# Soluble proteome of wild-type Saccharomyces cerevisiae grown at 25 °C [1-535 of 2677]

Wild-type baker's yeast was grown at 25 °C and lysed by cryogenic milling. The supernatant left after high-speed centrifugation was kept as the soluble fraction, separate from membranes and aggregates.

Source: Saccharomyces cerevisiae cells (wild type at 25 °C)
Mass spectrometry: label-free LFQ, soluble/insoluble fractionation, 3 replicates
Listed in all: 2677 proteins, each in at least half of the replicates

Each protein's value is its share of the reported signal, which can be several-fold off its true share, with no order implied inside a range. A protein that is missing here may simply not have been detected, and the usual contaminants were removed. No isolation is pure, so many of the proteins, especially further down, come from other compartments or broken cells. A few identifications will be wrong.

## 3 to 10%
CDC19 (Pyruvate kinase 1); ENO2 (Enolase 2); PDC1 (Pyruvate decarboxylase isozyme 1); TDH3 (Glyceraldehyde-3-phosphate dehydrogenase 3).

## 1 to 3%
ADH1 (Alcohol dehydrogenase 1); ASC1 (Small ribosomal subunit protein RACK1); EFT1 (Elongation factor 2); FBA1 (Fructose-bisphosphate aldolase); GPM1 (Phosphoglycerate mutase 1); PGK1 (Phosphoglycerate kinase); SSA2 (Heat shock protein SSA2); SSB1 (Ribosome-associated molecular chaperone SSB1); TEF1 (Elongation factor 1-alpha).

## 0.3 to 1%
ACT1 (Actin); ALD6 (Magnesium-activated aldehyde dehydrogenase, cytosolic); CYS4 (Cystathionine beta-synthase); EFB1 (Elongation factor 1-beta); GND1 (6-phosphogluconate dehydrogenase, decarboxylating 1); GPP1 (Glycerol-1-phosphate phosphohydrolase 1); HSC82 (ATP-dependent molecular chaperone HSC82); HSP60 (Heat shock protein 60, mitochondrial); HXK2 (Hexokinase-2).
ILV5 (Ketol-acid reductoisomerase, mitochondrial); IPP1 (Inorganic pyrophosphatase); PGI1 (Glucose-6-phosphate isomerase); PSA1 (Mannose-1-phosphate guanyltransferase); RPL13B (Large ribosomal subunit protein eL13B); RPL17A (Large ribosomal subunit protein uL22A); RPL18B/RPL18A (Large ribosomal subunit protein eL18B); RPL30 (Large ribosomal subunit protein eL30); RPL4A (Large ribosomal subunit protein uL4A).
RPL6B (Large ribosomal subunit protein eL6B); RPL7B/RPL7A (Large ribosomal subunit protein uL30B); RPL8B (Large ribosomal subunit protein eL8B); RPP0 (Large ribosomal subunit protein uL10); RPP2A (Large ribosomal subunit protein P2A); RPP2B (Large ribosomal subunit protein P2B); RPS0B (Small ribosomal subunit protein uS2B); RPS12 (Small ribosomal subunit protein eS12); RPS13 (Small ribosomal subunit protein uS15).
RPS17B/RPS17A (Small ribosomal subunit protein eS17B); RPS19B/RPS19A (Small ribosomal subunit protein eS19B); RPS1A (Small ribosomal subunit protein eS1A); RPS3 (Small ribosomal subunit protein uS3); RPS5 (Small ribosomal subunit protein uS7); RPS7A (Small ribosomal subunit protein eS7A); RPS8B/RPS8A (Small ribosomal subunit protein eS8B); SSE1 (Heat shock protein homolog SSE1); TIF1 (ATP-dependent RNA helicase eIF4A).
TMA19 (Translationally-controlled tumor protein homolog); TPI1 (Triosephosphate isomerase); YEF3 (Elongation factor 3A); YHB1 (Flavohemoprotein).

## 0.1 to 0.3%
ACC1 (Acetyl-CoA carboxylase); ACO1 (Aconitate hydratase, mitochondrial); ADK1 (Adenylate kinase); ALA1 (Alanine--tRNA ligase, mitochondrial); ARA1 (D-arabinose dehydrogenase [NAD(P)+] heavy chain); ARO4 (Phospho-2-dehydro-3-deoxyheptonate aldolase, tyrosine-inhibited); ASN1 (Asparagine synthetase [glutamine-hydrolyzing] 1); ATP2 (ATP synthase subunit beta, mitochondrial).
BAT1 (Branched-chain-amino-acid aminotransferase, mitochondrial); BMH1 (Protein BMH1); CDC60 (Leucine--tRNA ligase, cytoplasmic); CPR1 (Peptidyl-prolyl cis-trans isomerase); CYS3 (Cystathionine gamma-lyase); DPS1 (Aspartate--tRNA ligase, cytoplasmic); DUG1 (Cys-Gly metallodipeptidase DUG1); EGD2 (Nascent polypeptide-associated complex subunit alpha).
ENO1 (Enolase 1); ERG10 (Acetyl-CoA acetyltransferase); ERG13 (Hydroxymethylglutaryl-CoA synthase); FAS1 (Fatty acid synthase subunit beta); FAS2 (Fatty acid synthase subunit alpha); FUR1 (Uracil phosphoribosyltransferase); GCD11 (Eukaryotic translation initiation factor 2 subunit gamma); GDH1 (NADP-specific glutamate dehydrogenase 1).
GLT1 (Glutamate synthase [NADH]); GRS1 (Glycine--tRNA ligase 1, mitochondrial); GSP1 (GTP-binding nuclear protein GSP1/CNR1); GUK1 (Guanylate kinase); GUS1 (Glutamate--tRNA ligase, cytoplasmic); HIS3 (Imidazoleglycerol-phosphate dehydratase); HOM6 (Homoserine dehydrogenase); HSP10 (10 kDa heat shock protein, mitochondrial).
HTA2/HTA1 (Histone H2A.2); HTB1/HTB2 (Histone H2B.1); HYP2 (Eukaryotic translation initiation factor 5A-1); ILS1 (Isoleucine--tRNA ligase, cytoplasmic); ILV3 (Dihydroxy-acid dehydratase, mitochondrial); IMD3 (Inosine-5'-monophosphate dehydrogenase 3); KRS1 (Lysine--tRNA ligase, cytoplasmic); MMF1 (Protein MMF1, mitochondrial).
NTF2 (Nuclear transport factor 2); OLA1 (Obg-like ATPase 1); OYE2 (NADPH dehydrogenase 2); PAB1 (Polyadenylate-binding protein, cytoplasmic and nuclear); PFK1 (ATP-dependent 6-phosphofructokinase subunit alpha); PFY1 (Profilin); RPL10 (Large ribosomal subunit protein uL16); RPL11B/RPL11A (Large ribosomal subunit protein uL5B).
RPL12B/RPL12A (Large ribosomal subunit protein uL11B); RPL14B/RPL14A (Large ribosomal subunit protein eL14B); RPL15A (Large ribosomal subunit protein eL15A); RPL16A (Large ribosomal subunit protein uL13A); RPL16B (Large ribosomal subunit protein uL13B); RPL19B/RPL19A (Large ribosomal subunit protein eL19); RPL1B/RPL1A (Large ribosomal subunit protein uL1B); RPL20B/RPL20A (Large ribosomal subunit protein eL20B).
RPL21A (Large ribosomal subunit protein eL21A); RPL22A (Large ribosomal subunit protein eL22A); RPL25 (Large ribosomal subunit protein uL23); RPL26B (Large ribosomal subunit protein uL24B); RPL27A/RPL27B (Large ribosomal subunit protein eL27A); RPL28 (Large ribosomal subunit protein uL15); RPL2B/RPL2A (Large ribosomal subunit protein uL2B); RPL3 (Large ribosomal subunit protein uL3).
RPL31A (Large ribosomal subunit protein eL31A); RPL32 (Large ribosomal subunit protein eL32); RPL33A (Large ribosomal subunit protein eL33A); RPL34A/RPL34B (Large ribosomal subunit protein eL34A); RPL35B/RPL35A (Large ribosomal subunit protein uL29B); RPL36B (Large ribosomal subunit protein eL36B); RPL5 (Large ribosomal subunit protein uL18); RPL9A (Large ribosomal subunit protein uL6A).
RPP1A (Large ribosomal subunit protein P1A); RPP1B (Large ribosomal subunit protein P1B); RPS11B/RPS11A (Small ribosomal subunit protein uS17B); RPS15 (Small ribosomal subunit protein uS19); RPS16B/RPS16A (Small ribosomal subunit protein uS9B); RPS18B/RPS18A (Small ribosomal subunit protein uS13B); RPS1B (Small ribosomal subunit protein eS1B); RPS2 (Small ribosomal subunit protein uS5).
RPS20 (Small ribosomal subunit protein uS10); RPS21A (Small ribosomal subunit protein eS21A); RPS22B/RPS22A (Small ribosomal subunit protein uS8B); RPS23B/RPS23A (Small ribosomal subunit protein uS12B); RPS24B/RPS24A (Small ribosomal subunit protein eS24B); RPS27B/RPS27A (Small ribosomal subunit protein eS27B); RPS28A/RPS28B (Small ribosomal subunit protein eS28A); RPS4B/RPS4A (Small ribosomal subunit protein eS4B).
RPS6B/RPS6A (Small ribosomal subunit protein eS6B); RPS9B (Small ribosomal subunit protein uS4B); SAH1 (Adenosylhomocysteinase); SAM2 (S-adenosylmethionine synthase 2); SEC53 (Phosphomannomutase); SES1 (Serine--tRNA ligase, cytoplasmic); SNU13 (13 kDa ribonucleoprotein-associated protein); SSC1 (Import motor subunit, mitochondrial).
SSZ1 (Ribosome-associated complex subunit SSZ1); STI1 (Heat shock protein STI1); STM1 (Suppressor protein STM1); TAL1 (Transaldolase); TEF4 (Elongation factor 1-gamma 2); THR4 (Threonine synthase); TKL1 (Transketolase 1); TRR1 (Thioredoxin reductase 1).
TSA1 (Peroxiredoxin TSA1); VAS1 (Valine--tRNA ligase, mitochondrial); VMA1 (V-type proton ATPase catalytic subunit A); VMA2 (V-type proton ATPase subunit B); VMA4 (V-type proton ATPase subunit E); YDL124W (NADPH-dependent alpha-keto amide reductase); YMR226C (NADP-dependent 3-hydroxy acid dehydrogenase).

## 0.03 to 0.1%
AAH1 (Adenine deaminase); AAT2 (Aspartate aminotransferase, cytoplasmic); ABP1 (Actin-binding protein); ACB1 (Acyl-CoA-binding protein); ACO2 (Homocitrate dehydratase, mitochondrial); ACS2 (Acetyl-coenzyme A synthetase 2); ADE16 (Bifunctional purine biosynthesis protein ADE16); ADE3 (C-1-tetrahydrofolate synthase, cytoplasmic); ADE57 (Bifunctional purine biosynthetic protein ADE5,7); ADE6 (Phosphoribosylformylglycinamidine synthase); ADH6 (NADP-dependent alcohol dehydrogenase 6).
ADO1 (Adenosine kinase); AHP1 (Peroxiredoxin AHP1); APA1 (Protein APA1); APE2 (Aminopeptidase 2, mitochondrial); APE3 (Aminopeptidase Y); APT1 (Adenine phosphoribosyltransferase 1); ARB1 (ABC transporter ATP-binding protein ARB1); ARC1 (tRNA-aminoacylation cofactor ARC1); ARF1 (ADP-ribosylation factor 1); ARO2 (Chorismate synthase ARO2); ARO3 (Phospho-2-dehydro-3-deoxyheptonate aldolase, phenylalanine-inhibited).
ARO7 (Chorismate mutase); ARO8 (Aromatic/aminoadipate aminotransferase 1); ARX1 (Probable metalloprotease ARX1); ASN2 (Asparagine synthetase [glutamine-hydrolyzing] 2); ATP1 (ATP synthase subunit alpha, mitochondrial); ATP5 (ATP synthase subunit 5, mitochondrial); BAT2 (Branched-chain-amino-acid aminotransferase, cytosolic); BFR1 (Nuclear segregation protein BFR1); BGL2 (Glucan 1,3-beta-glucosidase); CBF5 (H/ACA ribonucleoprotein complex subunit CBF5); CCT2 (T-complex protein 1 subunit beta).
CDC33 (Eukaryotic translation initiation factor 4E); CDC48 (Cell division control protein 48); CDS1 (Phosphatidate cytidylyltransferase); CHC1 (Clathrin heavy chain); CIT1 (Citrate synthase, mitochondrial); CMD1 (Calmodulin); COF1 (Cofilin); COX4 (Cytochrome c oxidase subunit 4, mitochondrial); CPR6 (Peptidyl-prolyl cis-trans isomerase CPR6); CYC1 (Cytochrome c isoform 1); DBP2 (ATP-dependent RNA helicase DBP2).
DED1 (ATP-dependent RNA helicase DED1); DED81 (Asparagine--tRNA ligase, cytoplasmic); DLD3 (D-2-hydroxyglutarate--pyruvate transhydrogenase DLD3); DYS1 (Deoxyhypusine synthase); EGD1 (Nascent polypeptide-associated complex subunit beta-1); ERG20 (Farnesyl pyrophosphate synthase); FRD1 (Fumarate reductase 1); FRS1 (Phenylalanine--tRNA ligase beta subunit); FRS2 (Phenylalanine--tRNA ligase alpha subunit); FSH1 (Family of serine hydrolases 1); FUM1 (Fumarate hydratase, mitochondrial).
FUN12 (Eukaryotic translation initiation factor 5B); GFA1 (Glutamine--fructose-6-phosphate aminotransferase [isomerizing]); GLC7 (Serine/threonine-protein phosphatase PP1-2); GLK1 (Glucokinase-1); GLN1 (Glutamine synthetase); GLN4 (Glutamine--tRNA ligase); GLY1 (Low specificity L-threonine aldolase); GPD1 (Glycerol-3-phosphate dehydrogenase [NAD(+)] 1); GPD2 (Glycerol-3-phosphate dehydrogenase [NAD(+)] 2, mitochondrial); GRE3 (NADPH-dependent aldose reductase GRE3); GRX1 (Glutaredoxin-1).
GUA1 (GMP synthase [glutamine-hydrolyzing]); GVP36 (Protein GVP36); HCR1 (Eukaryotic translation initiation factor 3 subunit J); HHF1 (Histone H4); HMF1 (Protein HMF1); HMO1 (High mobility group protein 1); HNT1 (Adenosine 5'-monophosphoramidase HNT1); HOM2 (Aspartate-semialdehyde dehydrogenase); HSP104 (Heat shock protein 104); HTS1 (Histidine--tRNA ligase, mitochondrial); HXK1 (Hexokinase-1).
IDH2 (Isocitrate dehydrogenase [NAD] subunit 2, mitochondrial); IDI1 (Isopentenyl-diphosphate delta-isomerase); IDP1 (Isocitrate dehydrogenase [NADP], mitochondrial); ILV2 (Acetolactate synthase catalytic subunit, mitochondrial); IMD4 (Inosine-5'-monophosphate dehydrogenase 4); KAP123 (Importin subunit beta-4); KAR2 (Endoplasmic reticulum chaperone BiP); KES1 (Oxysterol-binding protein homolog 4); LAT1 (Dihydrolipoyllysine-residue acetyltransferase component of pyruvate dehydrogenase complex, mitochondrial); LEU1 (3-isopropylmalate dehydratase); LEU4 (2-isopropylmalate synthase).
LIA1 (Deoxyhypusine hydroxylase); LSP1 (Sphingolipid long chain base-responsive protein LSP1); LYS21 (Homocitrate synthase, mitochondrial); MBF1 (Multiprotein-bridging factor 1); MDH1 (Malate dehydrogenase, mitochondrial); MES1 (Methionine--tRNA ligase, cytoplasmic); MET17 (Homocysteine/cysteine synthase); MET6 (5-methyltetrahydropteroyltriglutamate--homocysteine methyltransferase); MIS1 (C-1-tetrahydrofolate synthase, mitochondrial); MLC1 (Myosin light chain 1); MRP8 (Uncharacterized protein MRP8).
MRT4 (Ribosome assembly factor MRT4); MVD1 (Diphosphomevalonate decarboxylase); NAP1 (Nucleosome assembly protein); NCL1 (Multisite-specific tRNA:(cytosine-C(5))-methyltransferase); NEW1 ([NU+] prion formation protein 1); NIP1 (Eukaryotic translation initiation factor 3 subunit C); NOP1 (rRNA 2'-O-methyltransferase fibrillarin); NOP56 (Nucleolar protein 56); NOP58 (Nucleolar protein 58); NPL3 (Serine/arginine (SR)-type shuttling mRNA binding protein NPL3); NPT1 (Nicotinate phosphoribosyltransferase).
NSR1 (Nuclear localization sequence-binding protein); PAA1 (Polyamine N-acetyltransferase 1); PDA1 (Pyruvate dehydrogenase E1 component subunit alpha, mitochondrial); PDB1 (Pyruvate dehydrogenase E1 component subunit beta, mitochondrial); PDI1 (Protein disulfide-isomerase); PFK2 (ATP-dependent 6-phosphofructokinase subunit beta); PIL1 (Sphingolipid long chain base-responsive protein PIL1); PMA1/PMA2 (Plasma membrane ATPase 1); PMI40 (Mannose-6-phosphate isomerase); POL30 (Proliferating cell nuclear antigen); PRO2 (Gamma-glutamyl phosphate reductase).
PRT1 (Eukaryotic translation initiation factor 3 subunit B); PUB1 (Nuclear and cytoplasmic polyadenylated RNA-binding protein PUB1); PUP2 (Proteasome subunit alpha type-5); QCR2 (Cytochrome b-c1 complex subunit 2, mitochondrial); RAD23 (UV excision repair protein RAD23); RBG1 (Ribosome-interacting GTPase 1); RLI1 (Translation initiation factor RLI1); RNA1 (Ran GTPase-activating protein 1); RNR2 (Ribonucleoside-diphosphate reductase small chain 1); RNR4 (Ribonucleoside-diphosphate reductase small chain 2); RPA190 (DNA-directed RNA polymerase I subunit RPA190).
RPC40 (DNA-directed RNA polymerases I and III subunit RPAC1); RPG1 (Eukaryotic translation initiation factor 3 subunit A); RPL23B/RPL23A (Large ribosomal subunit protein uL14B); RPL24B (Large ribosomal subunit protein eL24B); RPL38 (Large ribosomal subunit protein eL38); RPL43B/RPL43A (Large ribosomal subunit protein eL43B); RPL6A (Large ribosomal subunit protein eL6A); RPS10A/RPS10B (Small ribosomal subunit protein eS10A); RPS14B (Small ribosomal subunit protein uS11B); RPS21B (Small ribosomal subunit protein eS21B); RPS26B/RPS26A (Small ribosomal subunit protein eS26B).
RPS30B/RPS30A (Small ribosomal subunit protein eS30B); RPS31/RPL40B/RPL40A/… (Ubiquitin-ribosomal protein eS31 fusion protein); RPS7B (Small ribosomal subunit protein eS7B); RRP5 (rRNA biogenesis protein RRP5); SAC6 (Fimbrin); SAM1 (S-adenosylmethionine synthase 1); SAM4 (Homocysteine S-methyltransferase 2); SCP160 (Protein SCP160); SDO1 (Ribosome maturation protein SDO1); SEC13 (Protein transport protein SEC13); SEC14 (SEC14 cytosolic factor).
SER1 (Phosphoserine aminotransferase); SFM1 (Protein arginine N-methyltransferase SFM1); SGT2 (Small glutamine-rich tetratricopeptide repeat-containing protein 2); SHM1 (Serine hydroxymethyltransferase, mitochondrial); SHM2 (Serine hydroxymethyltransferase, cytosolic); SIS1 (Protein SIS1); SOD1 (Superoxide dismutase [Cu-Zn]); SOL3 (6-phosphogluconolactonase 3); SPE3 (Spermidine synthase SPE3); SRO9 (RNA-binding protein SRO9); SSA1 (Heat shock protein SSA1).
SUB2 (ATP-dependent RNA helicase SUB2); SUI1 (Eukaryotic translation initiation factor eIF-1); SUI2 (Eukaryotic translation initiation factor 2 subunit alpha); SUI3 (Eukaryotic translation initiation factor 2 subunit beta); SUP45 (Eukaryotic peptide chain release factor subunit 1); TCP1 (T-complex protein 1 subunit alpha); TDH1 (Glyceraldehyde-3-phosphate dehydrogenase 1); THR1 (Homoserine kinase); THS1 (Threonine--tRNA ligase, cytoplasmic); TIF3 (Eukaryotic translation initiation factor 4B); TIF34 (Eukaryotic translation initiation factor 3 subunit I).
TIF35 (Eukaryotic translation initiation factor 3 subunit G); TIF5 (Eukaryotic translation initiation factor 5); TIF6 (Eukaryotic translation initiation factor 6); TPA1 (Prolyl 3,4-dihydroxylase TPA1); TPM1 (Tropomyosin-1); TPS1 (Alpha,alpha-trehalose-phosphate synthase [UDP-forming] 56 kDa subunit); TRP2 (Anthranilate synthase component 1); TRP5 (Tryptophan synthase); TRX1 (Thioredoxin-1); TRX2 (Thioredoxin-2); TY1B-PR1 (Transposon Ty1-PR1 Gag-Pol polyprotein).
TYS1 (Tyrosine--tRNA ligase, cytoplasmic); UBA1 (Ubiquitin-activating enzyme E1 1); UGP1 (UTP--glucose-1-phosphate uridylyltransferase); URA2 (Multifunctional protein URA2); URA5 (Orotate phosphoribosyltransferase 1); URA7 (CTP synthase 1); VMA10 (V-type proton ATPase subunit G); VMA13 (V-type proton ATPase subunit H); VMA5 (V-type proton ATPase subunit C); VPS13 (Intermembrane lipid transfer protein VPS13); WRS1 (Tryptophan--tRNA ligase, cytoplasmic).
WTM1 (Transcriptional modulator WTM1); YAR1 (Ankyrin repeat-containing protein YAR1); YDR341C (Arginine--tRNA ligase, cytoplasmic); YER156C (MYG1 protein YER156C); YHR020W (Putative proline--tRNA ligase YHR020W); YLR179C (Uncharacterized protein YLR179C); YLR257W (Uncharacterized protein YLR257W); YMR099C (Glucose-6-phosphate 1-epimerase); YMR315W (Uncharacterized protein YMR315W); YNK1 (Nucleoside diphosphate kinase); YNL134C (Uncharacterized protein YNL134C).
YNL247W (Cysteine--tRNA ligase); YPL225W (Protein PBDC1 homolog); YPR1 (Aldehyde reductase YPR1); YRA1 (RNA annealing protein YRA1); ZEO1 (Protein ZEO1); ZPR1 (Zinc finger chaperone ZPR1); ZUO1 (Zuotin); ZWF1 (Glucose-6-phosphate 1-dehydrogenase).

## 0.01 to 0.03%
AAP1 (Alanine/arginine aminopeptidase); ABF2 (ARS-binding factor 2, mitochondrial); ADE12 (Adenylosuccinate synthetase); ADE13 (Adenylosuccinate lyase); ADH3 (Alcohol dehydrogenase 3, mitochondrial); AHA1 (Hsp90 co-chaperone AHA1); APD1 (Actin patches distal protein 1); ARG1 (Argininosuccinate synthase); ARG4 (Argininosuccinate lyase).
ARG5,6 (Protein ARG5,6, mitochondrial); ARI1 (NADPH-dependent aldehyde reductase ARI1); ARO1 (Pentafunctional AROM polypeptide); ARO10 (Transaminated amino acid decarboxylase); ARO9 (Aromatic amino acid aminotransferase 2); ARP3 (Actin-related protein 3); ASP1 (L-asparaginase 1); BCY1 (cAMP-dependent protein kinase regulatory subunit); CAM1 (Elongation factor 1-gamma 1).
CCP1 (Cytochrome c peroxidase, mitochondrial); CCT3 (T-complex protein 1 subunit gamma); CCT4 (T-complex protein 1 subunit delta); CCT5 (T-complex protein 1 subunit epsilon); CCT6 (T-complex protein 1 subunit zeta); CCT7 (T-complex protein 1 subunit eta); CCT8 (T-complex protein 1 subunit theta); CDC10 (Cell division control protein 10); CDC3 (Cell division control protein 3).
CDC37 (Hsp90 co-chaperone Cdc37); CLU1 (Clustered mitochondria protein 1); COR1 (Cytochrome b-c1 complex subunit 1, mitochondrial); COX6 (Cytochrome c oxidase subunit 6, mitochondrial); CPA2 (Carbamoyl phosphate synthase arginine-specific large chain); CPR3 (Peptidyl-prolyl cis-trans isomerase C, mitochondrial); CRN1 (Coronin-like protein); DAK1 (Dihydroxyacetone kinase 1); DBP3 (ATP-dependent RNA helicase DBP3).
DBP5 (ATP-dependent RNA helicase DBP5); DRE2 (Fe-S cluster assembly protein DRE2); DUT1 (Deoxyuridine 5'-triphosphate nucleotidohydrolase); ECM33 (Cell wall protein ECM33); EDE1 (EH domain-containing and endocytosis protein 1); ERB1 (Ribosome biogenesis protein ERB1); EXG1 (Glucan 1,3-beta-glucosidase I/II); FCY1 (Cytosine deaminase); FES1 (Hsp70 nucleotide exchange factor FES1).
FPR2 (Peptidyl-prolyl cis-trans isomerase FPR2); FPR3 (Peptidyl-prolyl cis-trans isomerase); GAR1 (H/ACA ribonucleoprotein complex subunit GAR1); GCN1 (eIF-2-alpha kinase activator GCN1); GLR1 (Glutathione reductase); GRE2 (NADPH-dependent methylglyoxal reductase GRE2); GRX2 (Glutaredoxin-2); GRX5 (Monothiol glutaredoxin-5, mitochondrial); HAM1 (Inosine triphosphate pyrophosphatase).
HCH1 (Hsp90 co-chaperone HCH1); HEM3 (Porphobilinogen deaminase); HHT1 (Histone H3); HIS7 (Imidazole glycerol phosphate synthase hisHF); HMT1 (Protein arginine N-methyltransferase 1); HPT1 (Hypoxanthine-guanine phosphoribosyltransferase); HRI1 (Protein HRI1); HRP1 (Nuclear polyadenylated RNA-binding protein 4); HSP31 (Glutathione-independent glyoxalase HSP31).
IDH1 (Isocitrate dehydrogenase [NAD] subunit 1, mitochondrial); ILV1 (Threonine dehydratase, mitochondrial); ILV6 (Acetolactate synthase small subunit, mitochondrial); KGD1 (2-oxoglutarate dehydrogenase, mitochondrial); KRI1 (Protein KRI1); LHP1 (La protein homolog); LPD1 (Dihydrolipoyl dehydrogenase, mitochondrial); LSC1 (Succinate--CoA ligase [ADP-forming] subunit alpha, mitochondrial); LYS12 (Homoisocitrate dehydrogenase, mitochondrial).
LYS9 (Saccharopine dehydrogenase [NADP(+), L-glutamate-forming]); MAE1 (NAD-dependent malic enzyme, mitochondrial); MCA1 (Metacaspase-1); MCM3 (DNA replication licensing factor MCM3); MCR1 (NADH-cytochrome b5 reductase 2); MET22 (3'(2'),5'-bisphosphate nucleotidase); MGE1 (GrpE protein homolog, mitochondrial); NIF3 (NGG1-interacting factor 3); NOG1 (Nucleolar GTP-binding protein 1).
NOP12 (Nucleolar protein 12); NOP2 (25S rRNA (cytosine(2870)-C(5))-methyltransferase); NUG1 (Nuclear GTP-binding protein NUG1); PAN1 (Actin cytoskeleton-regulatory complex protein PAN1); PGM2 (Phosphoglucomutase 2); PHO13 (4-nitrophenylphosphatase); PHO3 (Constitutive acid phosphatase); PNC1 (Nicotinamidase); PRE5 (Proteasome subunit alpha type-6).
PRE8 (Proteasome subunit alpha type-2); PRO3 (Pyrroline-5-carboxylate reductase); PRS3 (Ribose-phosphate pyrophosphokinase 3); PRS5 (Ribose-phosphate pyrophosphokinase 5); PTC2 (Protein phosphatase 2C homolog 2); PUT2 (Delta-1-pyrroline-5-carboxylate dehydrogenase, mitochondrial); PYC2 (Pyruvate carboxylase 2); PYP1 (Polyol phosphate phosphatase PYP1); QRI1 (UDP-N-acetylglucosamine pyrophosphorylase).
RAD50 (DNA repair protein RAD50); RBL2 (Tubulin-specific chaperone A); REE1 (Regulation of enolase protein 1); RKI1 (Ribose-5-phosphate isomerase); RLP7 (Ribosome biogenesis protein RLP7); RNR1 (Ribonucleoside-diphosphate reductase large chain 1); RPA135 (DNA-directed RNA polymerase I subunit RPA135); RPA49 (DNA-directed RNA polymerase I subunit RPA49); RPL33B (Large ribosomal subunit protein eL33B).
RPN1 (26S proteasome regulatory subunit RPN1); RPN10 (26S proteasome regulatory subunit RPN10); RPN12 (26S proteasome regulatory subunit RPN12); RPN2 (26S proteasome regulatory subunit RPN2); RPS25A/RPS25B (Small ribosomal subunit protein eS25A); RPT5 (26S proteasome regulatory subunit 6A); RVB1 (RuvB-like protein 1); RVB2 (RuvB-like protein 2); SAP190 (SIT4-associating protein SAP190).
SAR1 (Small COPII coat GTPase SAR1); SBA1 (Co-chaperone protein SBA1); SBP1 (Single-stranded nucleic acid-binding protein); SCL1 (Proteasome subunit alpha type-1); SCW4 (Probable family 17 glucosidase SCW4); SDH1 (Succinate dehydrogenase [ubiquinone] flavoprotein subunit, mitochondrial); SEC21 (Coatomer subunit gamma); SEC23 (Protein transport protein SEC23); SEC27 (Coatomer subunit beta').
SEC31 (Protein transport protein SEC31); SFA1 (S-(hydroxymethyl)glutathione dehydrogenase); SHP1 (UBX domain-containing protein 1); SMT3 (Ubiquitin-like protein SMT3); SOD2 (Superoxide dismutase [Mn], mitochondrial); SPT16 (FACT complex subunit SPT16); SPT6 (Transcription elongation factor SPT6); SSB2 (Ribosome-associated molecular chaperone SSB2); TDH2 (Glyceraldehyde-3-phosphate dehydrogenase 2).
TIF11 (Eukaryotic translation initiation factor 1A); TIF4631 (Eukaryotic initiation factor 4F subunit p150); TPM2 (Tropomyosin-2); TRP3 (Multifunctional tryptophan biosynthesis protein); TUB1 (Tubulin alpha-1 chain); TUF1 (Elongation factor Tu, mitochondrial); TUM1 (Thiosulfate sulfurtransferase TUM1); UBC4 (Ubiquitin-conjugating enzyme E2 4); UBP6 (Ubiquitin carboxyl-terminal hydrolase 6).
URA1 (Dihydroorotate dehydrogenase (fumarate)); URA3 (Orotidine 5'-phosphate decarboxylase); URA6 (Uridylate kinase); YBL036C (Pyridoxal phosphate homeostasis protein); YDJ1 (Mitochondrial protein import protein MAS5); YGP1 (Protein YGP1); YGR054W (Eukaryotic translation initiation factor 2A); YLL056C (Uncharacterized protein YLL056C); YMR074C (Uncharacterized protein YMR074C).
YRB1 (Ran-specific GTPase-activating protein 1).

Glycolytic and fermentative enzymes lead the list, including PDC1, ENO2, TDH3, CDC19, PGK1, FBA1, GPM1 and TPI1, as is typical of yeast growing on glucose. The membrane pump PMA1 ranks much lower, as expected for a soluble fraction.